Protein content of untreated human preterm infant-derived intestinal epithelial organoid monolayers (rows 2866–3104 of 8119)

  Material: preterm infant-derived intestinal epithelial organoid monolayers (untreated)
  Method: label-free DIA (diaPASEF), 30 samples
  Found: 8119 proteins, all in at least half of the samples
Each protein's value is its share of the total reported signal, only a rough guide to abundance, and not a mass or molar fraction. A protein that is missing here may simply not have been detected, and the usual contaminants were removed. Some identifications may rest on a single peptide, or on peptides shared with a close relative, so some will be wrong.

  SIGIRR – Single Ig IL-1-related receptor: 45 ppm
  ALG11 – GDP-Man:Man(3)GlcNAc(2)-PP-Dol alpha-1,2-mannosyltransferase: 45 ppm
  MYLK – Myosin light chain kinase, smooth muscle: 45 ppm
  PSMB10 – Proteasome subunit beta type-10: 45 ppm
  MRPL14 – Large ribosomal subunit protein uL14m: 45 ppm
  GOLT1B – Vesicle transport protein GOT1B: 45 ppm
  NBEAL2 – Neurobeachin-like protein 2: 45 ppm
  LEMD2 – LEM domain-containing protein 2: 45 ppm
  LYSMD3 – LysM and putative peptidoglycan-binding domain-containing protein 3: 45 ppm
  LRRC20 – Leucine-rich repeat-containing protein 20: 45 ppm
  GOLGA4 – Golgin subfamily A member 4: 45 ppm
  GCLM – Glutamate--cysteine ligase regulatory subunit: 45 ppm
  ALG3 – Dol-P-Man:Man(5)GlcNAc(2)-PP-Dol alpha-1,3-mannosyltransferase: 45 ppm
  TARS2 – Threonine--tRNA ligase, mitochondrial: 45 ppm
  ST6GALNAC1 – Alpha-N-acetylgalactosaminide alpha-2,6-sialyltransferase 1: 44 ppm
  MCM2 – DNA replication licensing factor MCM2: 44 ppm
  ASH2L – Set1/Ash2 histone methyltransferase complex subunit ASH2: 44 ppm
  FXR1 – RNA-binding protein FXR1: 44 ppm
  ANO10 – Anoctamin-10: 44 ppm
  ANTXR2 – Anthrax toxin receptor 2: 44 ppm
  ITCH – E3 ubiquitin-protein ligase Itchy homolog: 44 ppm
  ADGRF1 – Adhesion G-protein coupled receptor F1: 44 ppm
  GRN – Progranulin: 44 ppm
  PDZD11 – PDZ domain-containing protein 11: 44 ppm
  RNF126 – E3 ubiquitin-protein ligase RNF126: 44 ppm
  STAG2 – Cohesin subunit SA-2: 44 ppm
  SREK1 – Splicing regulatory glutamine/lysine-rich protein 1: 44 ppm
  OCRL – Inositol polyphosphate 5-phosphatase OCRL: 44 ppm
  PEF1 – Peflin: 44 ppm
  GGA3 – ADP-ribosylation factor-binding protein GGA3: 44 ppm
  NSUN2 – RNA cytosine C(5)-methyltransferase NSUN2: 44 ppm
  RIPK3 – Receptor-interacting serine/threonine-protein kinase 3: 44 ppm
  GAN – Gigaxonin: 44 ppm
  LUC7L – Putative RNA-binding protein Luc7-like 1: 44 ppm
  TASOR – Protein TASOR: 44 ppm
  SH3BP1 – SH3 domain-binding protein 1: 44 ppm
  MSH3 – DNA mismatch repair protein Msh3: 44 ppm
  EIF2B2 – Translation initiation factor eIF2B subunit beta: 44 ppm
  CROT – Peroxisomal carnitine O-octanoyltransferase: 44 ppm
  GDF15 – Growth/differentiation factor 15: 44 ppm
  ERAP2 – Endoplasmic reticulum aminopeptidase 2: 44 ppm
  RBCK1 – RanBP-type and C3HC4-type zinc finger-containing protein 1: 44 ppm
  CIAPIN1 – Anamorsin: 44 ppm
  METTL17 – Ribosome assembly protein METTL17, mitochondrial: 44 ppm
  ENTPD2 – Ectonucleoside triphosphate diphosphohydrolase 2: 44 ppm
  GDE1 – Glycerophosphodiester phosphodiesterase 1: 44 ppm
  POLDIP3 – Polymerase delta-interacting protein 3: 44 ppm
  SELENOO – Protein adenylyltransferase SelO, mitochondrial: 44 ppm
  HS2ST1 – Heparan sulfate 2-O-sulfotransferase 1: 43 ppm
  EFL1 – Elongation factor-like GTPase 1: 43 ppm
  TMEM165 – Putative divalent cation/proton antiporter TMEM165: 43 ppm
  PIP4K2C – Phosphatidylinositol 5-phosphate 4-kinase type-2 gamma: 43 ppm
  WRNIP1 – ATPase WRNIP1: 43 ppm
  FBLIM1 – Filamin-binding LIM protein 1: 43 ppm
  TIMM23 – Mitochondrial import inner membrane translocase subunit Tim23: 43 ppm
  STXBP5 – Syntaxin-binding protein 5: 43 ppm
  PPP4C – Serine/threonine-protein phosphatase 4 catalytic subunit: 43 ppm
  SKIC8 – Superkiller complex protein 8: 43 ppm
  DTX3L – E3 ubiquitin-protein ligase DTX3L: 43 ppm
  MCAT – Malonyl-CoA-acyl carrier protein transacylase, mitochondrial: 43 ppm
  BNIP1 – Vesicle transport protein SEC20: 43 ppm
  Q6ZSR9 – Uncharacterized protein FLJ45252: 43 ppm
  SYVN1 – E3 ubiquitin-protein ligase synoviolin: 43 ppm
  CRELD1 – Protein disulfide isomerase CRELD1: 43 ppm
  SLC27A1 – Long-chain fatty acid transport protein 1: 43 ppm
  HPS3 – BLOC-2 complex member HPS3: 43 ppm
  EMC7 – Endoplasmic reticulum membrane protein complex subunit 7: 43 ppm
  ABCB7 – Iron-sulfur clusters transporter ABCB7, mitochondrial: 43 ppm
  PSMD10 – 26S proteasome non-ATPase regulatory subunit 10: 43 ppm
  COPS6 – COP9 signalosome complex subunit 6: 43 ppm
  PSME3 – Proteasome activator complex subunit 3: 43 ppm
  DNAJC5 – DnaJ homolog subfamily C member 5: 43 ppm
  FMC1 – Protein FMC1 homolog: 43 ppm
  SRSF11 – Serine/arginine-rich splicing factor 11: 43 ppm
  LXN – Latexin: 43 ppm
  TMEM245 – Transmembrane protein 245: 43 ppm
  CTPS2 – CTP synthase 2: 43 ppm
  ECHDC2 – Enoyl-CoA hydratase domain-containing protein 2, mitochondrial: 43 ppm
  GPT2 – Alanine aminotransferase 2: 43 ppm
  ZDHHC7 – Palmitoyltransferase ZDHHC7: 43 ppm
  COQ5 – 2-methoxy-6-polyprenyl-1,4-benzoquinol methylase, mitochondrial: 43 ppm
  ATG7 – Ubiquitin-like modifier-activating enzyme ATG7: 43 ppm
  SLC9A3 – Sodium/hydrogen exchanger 3: 43 ppm
  NT5DC1 – 5'-nucleotidase domain-containing protein 1: 43 ppm
  SNX15 – Sorting nexin-15: 43 ppm
  NT5C – 5'(3')-deoxyribonucleotidase, cytosolic type: 43 ppm
  PDZD8 – PDZ domain-containing protein 8: 42 ppm
  COX15 – Heme A synthase COX15: 42 ppm
  RAB3GAP1 – Rab3 GTPase-activating protein catalytic subunit: 42 ppm
  USP10 – Ubiquitin carboxyl-terminal hydrolase 10: 42 ppm
  GCHFR – GTP cyclohydrolase 1 feedback regulatory protein: 42 ppm
  ACOX3 – Peroxisomal acyl-coenzyme A oxidase 3: 42 ppm
  MOB3B – MOB kinase activator 3B: 42 ppm
  SGTA – Small glutamine-rich tetratricopeptide repeat-containing protein alpha: 42 ppm
  TRIP10 – Cdc42-interacting protein 4: 42 ppm
  CLCC1 – Chloride channel CLIC-like protein 1: 42 ppm
  PPP2R5A – Serine/threonine-protein phosphatase 2A 56 kDa regulatory subunit alpha isoform: 42 ppm
  EEFSEC – Selenocysteine-specific elongation factor: 42 ppm
  EXOC7 – Exocyst complex component 7: 42 ppm
  ZC3H15 – Zinc finger CCCH domain-containing protein 15: 42 ppm
  RSU1 – Ras suppressor protein 1: 42 ppm
  TMEM87A – Transmembrane protein 87A: 42 ppm
  PTER – N-acetyltaurine hydrolase: 42 ppm
  CDKN1A – Cyclin-dependent kinase inhibitor 1: 42 ppm
  IPO4 – Importin-4: 42 ppm
  GK – Glycerol kinase: 42 ppm
  PAM – Peptidyl-glycine alpha-amidating monooxygenase: 42 ppm
  COPS8 – COP9 signalosome complex subunit 8: 42 ppm
  GLRX – Glutaredoxin-1: 42 ppm
  ELMO3 – Engulfment and cell motility protein 3: 42 ppm
  RAB9A – Ras-related protein Rab-9A: 42 ppm
  SGSM3 – Small G protein signaling modulator 3: 42 ppm
  NDUFA4 – Cytochrome c oxidase subunit NDUFA4: 42 ppm
  NIPBL – Nipped-B-like protein: 42 ppm
  IKBKB – Inhibitor of nuclear factor kappa-B kinase subunit beta: 42 ppm
  BUD31 – Protein BUD31 homolog: 42 ppm
  SVIL – Supervillin: 42 ppm
  CTPS1 – CTP synthase 1: 42 ppm
  VAC14 – Protein VAC14 homolog: 42 ppm
  SCAMP1 – Secretory carrier-associated membrane protein 1: 42 ppm
  MTFP1 – Mitochondrial fission process protein 1: 42 ppm
  GNPNAT1 – Glucosamine 6-phosphate N-acetyltransferase: 42 ppm
  FIP1L1 – Pre-mRNA 3'-end-processing factor FIP1: 42 ppm
  TBC1D8B – TBC1 domain family member 8B: 42 ppm
  CDX2 – Homeobox protein CDX-2: 42 ppm
  DHRSX – Polyprenol dehydrogenase: 42 ppm
  SEH1L – Nucleoporin SEH1: 42 ppm
  QNG1 – Queuosine 5'-phosphate N-glycosylase/hydrolase: 42 ppm
  THOC2 – THO complex subunit 2: 42 ppm
  RTKN – Rhotekin: 41 ppm
  SHMT1 – Serine hydroxymethyltransferase, cytosolic: 41 ppm
  COQ7 – NADPH-dependent 3-demethoxyubiquinone 3-hydroxylase, mitochondrial: 41 ppm
  BMP2K – BMP-2-inducible protein kinase: 41 ppm
  EPS15 – Epidermal growth factor receptor substrate 15: 41 ppm
  PML – Protein PML: 41 ppm
  SLC3A1 – Amino acid transporter heavy chain SLC3A1: 41 ppm
  THUMPD1 – THUMP domain-containing protein 1: 41 ppm
  PXMP2 – Peroxisomal membrane protein 2: 41 ppm
  MYCBP2 – E3 ubiquitin-protein ligase MYCBP2: 41 ppm
  CRK – Adapter molecule crk: 41 ppm
  SDF2 – Stromal cell-derived factor 2: 41 ppm
  ANAPC1 – Anaphase-promoting complex subunit 1: 41 ppm
  SP100 – Nuclear autoantigen Sp-100: 41 ppm
  C1GALT1C1 – C1GALT1-specific chaperone 1: 41 ppm
  PVR – Poliovirus receptor: 41 ppm
  LARP1 – La-related protein 1: 41 ppm
  BTN3A3 – Butyrophilin subfamily 3 member A3: 41 ppm
  METAP2 – Methionine aminopeptidase 2: 41 ppm
  VAMP7 – Vesicle-associated membrane protein 7: 41 ppm
  TSN – Translin: 41 ppm
  PRKRA – Interferon-inducible double-stranded RNA-dependent protein kinase activator A: 41 ppm
  BLTP1 – Bridge-like lipid transfer protein family member 1: 41 ppm
  C2orf72 – Uncharacterized protein C2orf72: 41 ppm
  PIGG – GPI ethanolamine phosphate transferase 2, catalytic subunit: 41 ppm
  SYNE2 – Nesprin-2: 41 ppm
  NHP2 – H/ACA ribonucleoprotein complex subunit 2: 41 ppm
  CD58 – Lymphocyte function-associated antigen 3: 41 ppm
  FAM83B – Protein FAM83B: 41 ppm
  HDGFL2 – Hepatoma-derived growth factor-related protein 2: 41 ppm
  ZZEF1 – Zinc finger ZZ-type and EF-hand domain-containing protein 1: 41 ppm
  SAFB2 – Scaffold attachment factor B2: 41 ppm
  LRRFIP2 – Leucine-rich repeat flightless-interacting protein 2: 41 ppm
  CSNK1D – Casein kinase I isoform delta: 41 ppm
  RMND1 – Required for meiotic nuclear division protein 1 homolog: 41 ppm
  QRSL1 – Glutamyl-tRNA(Gln) amidotransferase subunit A, mitochondrial: 41 ppm
  PFKFB4 – 6-phosphofructo-2-kinase/fructose-2,6-bisphosphatase 4: 41 ppm
  SRSF4 – Serine/arginine-rich splicing factor 4: 41 ppm
  ARHGEF12 – Rho guanine nucleotide exchange factor 12: 41 ppm
  ELP1 – Elongator complex protein 1: 41 ppm
  EXOC3 – Exocyst complex component 3: 40 ppm
  LEMD3 – Inner nuclear membrane protein Man1: 40 ppm
  ORMDL3 – ORM1-like protein 3: 40 ppm
  MFN2 – Mitofusin-2: 40 ppm
  MED16 – Mediator of RNA polymerase II transcription subunit 16: 40 ppm
  PDP1 – [Pyruvate dehydrogenase [acetyl-transferring]]-phosphatase 1, mitochondrial: 40 ppm
  PLEKHG3 – Pleckstrin homology domain-containing family G member 3: 40 ppm
  SAE1 – SUMO-activating enzyme subunit 1: 40 ppm
  TXNRD2 – Thioredoxin reductase 2, mitochondrial: 40 ppm
  MARCHF5 – E3 ubiquitin-protein ligase MARCHF5: 40 ppm
  CPSF1 – Cleavage and polyadenylation specificity factor subunit 1: 40 ppm
  TRAPPC1 – Trafficking protein particle complex subunit 1: 40 ppm
  NBAS – NBAS subunit of NRZ tethering complex: 40 ppm
  KIF2A – Kinesin-like protein KIF2A: 40 ppm
  LMF2 – Lipase maturation factor 2: 40 ppm
  RUSF1 – RUS family member 1: 40 ppm
  SCAF8 – SR-related and CTD-associated factor 8: 40 ppm
  DLG3 – Disks large homolog 3: 40 ppm
  DDX42 – ATP-dependent RNA helicase DDX42: 40 ppm
  HEXIM1 – Protein HEXIM1: 40 ppm
  CCDC6 – Coiled-coil domain-containing protein 6: 40 ppm
  MCCC1 – Methylcrotonoyl-CoA carboxylase subunit alpha, mitochondrial: 40 ppm
  EPS8L1 – Epidermal growth factor receptor kinase substrate 8-like protein 1: 40 ppm
  EPB41L4B – Band 4.1-like protein 4B: 40 ppm
  OPLAH – 5-oxoprolinase: 40 ppm
  PRRG2 – Transmembrane gamma-carboxyglutamic acid protein 2: 40 ppm, detected in 26 of 30
  SMCHD1 – Structural maintenance of chromosomes flexible hinge domain-containing protein 1: 40 ppm
  GCNT1 – Beta-1,3-galactosyl-O-glycosyl-glycoprotein beta-1,6-N-acetylglucosaminyltransferase: 40 ppm
  ITSN1 – Intersectin-1: 40 ppm
  ECPAS – Proteasome adapter and scaffold protein ECM29: 40 ppm
  CHMP1A – Charged multivesicular body protein 1a: 40 ppm
  SCAF11 – Protein SCAF11: 40 ppm
  HNF1A – Hepatocyte nuclear factor 1-alpha: 40 ppm
  ADK – Adenosine kinase: 40 ppm
  TRIM16 – Tripartite motif-containing protein 16: 40 ppm
  TSTD1 – Thiosulfate:glutathione sulfurtransferase: 40 ppm
  GGH – Gamma-glutamyl hydrolase: 40 ppm
  SDR39U1 – Epimerase family protein SDR39U1: 40 ppm
  ZW10 – Centromere/kinetochore protein zw10 homolog: 40 ppm
  TRAPPC5 – Trafficking protein particle complex subunit 5: 40 ppm
  TMEM141 – Transmembrane protein 141: 40 ppm
  FGFBP1 – Fibroblast growth factor-binding protein 1: 40 ppm
  ADAM9 – Disintegrin and metalloproteinase domain-containing protein 9: 39 ppm
  GSDMD – Gasdermin-D: 39 ppm
  YBX3 – Y-box-binding protein 3: 39 ppm
  PDS5B – Sister chromatid cohesion protein PDS5 homolog B: 39 ppm
  CD55 – Complement decay-accelerating factor: 39 ppm
  PFKM – ATP-dependent 6-phosphofructokinase, muscle type: 39 ppm
  BIRC6 – Dual E2 ubiquitin-conjugating enzyme/E3 ubiquitin-protein ligase BIRC6: 39 ppm
  TMF1 – TATA element modulatory factor: 39 ppm
  PIK3R1 – Phosphatidylinositol 3-kinase regulatory subunit alpha: 39 ppm
  NEK7 – Serine/threonine-protein kinase Nek7: 39 ppm
  PPM1G – Protein phosphatase 1G: 39 ppm
  FOXRED1 – FAD-dependent oxidoreductase domain-containing protein 1: 39 ppm
  SELENOI – Ethanolaminephosphotransferase 1: 39 ppm
  TMEM179B – Transmembrane protein 179B: 39 ppm
  RELA – Transcription factor p65: 39 ppm
  EIF2B5 – Translation initiation factor eIF2B subunit epsilon: 39 ppm
  DDX18 – ATP-dependent RNA helicase DDX18: 39 ppm
  ENOPH1 – Enolase-phosphatase E1: 39 ppm
  PNPO – Pyridoxine-5'-phosphate oxidase: 39 ppm
  NUDT3 – Diphosphoinositol polyphosphate phosphohydrolase 1: 39 ppm
  GFER – FAD-linked sulfhydryl oxidase ALR: 39 ppm
  ACTR1B – Beta-centractin: 39 ppm
  ABHD3 – Phospholipase ABHD3: 39 ppm
  EHD3 – EH domain-containing protein 3: 39 ppm, detected in 20 of 30
  HOOK1 – Protein Hook homolog 1: 39 ppm
  PTPN6 – Tyrosine-protein phosphatase non-receptor type 6: 39 ppm
  TTC1 – Tetratricopeptide repeat protein 1: 39 ppm
  TBCB – Tubulin-folding cofactor B: 39 ppm